# Cricetulus griseus H671_1g2859, Glutathione S-transferase

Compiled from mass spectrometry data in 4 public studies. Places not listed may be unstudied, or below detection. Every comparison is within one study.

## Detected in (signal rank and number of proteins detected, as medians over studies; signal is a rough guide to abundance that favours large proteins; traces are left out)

- CHO cells  rank 32 of 1100 (1 study)
- V79 cells  rank 400 of 2200 (1 study)
- CHO-K1 cells  rank 480 of 910 (1 study)

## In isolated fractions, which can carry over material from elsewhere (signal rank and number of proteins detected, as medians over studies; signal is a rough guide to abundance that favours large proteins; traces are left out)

- CHO cells, subcellular fractions pooled  rank 400 of 4600 (1 study)